Title: Mus musculus Lefty2 Left-right determination factor 2 [P57785]

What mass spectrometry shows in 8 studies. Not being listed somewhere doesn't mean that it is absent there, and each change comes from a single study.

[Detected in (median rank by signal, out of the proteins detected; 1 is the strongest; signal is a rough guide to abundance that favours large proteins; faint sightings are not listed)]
- embryonic stem cells [#2400 of 6100 (7 studies, 1200 to 3700)]
- CGR8 cells [#3300 of 6000 (1 study)]

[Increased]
- epiblast-like stem cells (72 h) vs 2iL ground state [mouse E14Tg2a embryonic stem cells]: 17× (n=3)
- 2iL to serum/LIF for 3 days vs 2iL [mouse E14Tg2a embryonic stem cells]: 4.9× (n=3)
- 2iL to serum/LIF for 7 days vs 2iL [mouse E14Tg2a embryonic stem cells]: 1.6× (n=3)

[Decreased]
- CHIR99021 only (PD0325901 withdrawn) for 1 day vs 2iL [mouse E14Tg2a embryonic stem cells]: 2.8× (n=3)
- PD0325901 only (CHIR99021 withdrawn) for 1 day vs 2iL [mouse E14Tg2a embryonic stem cells]: 2.1× (n=3)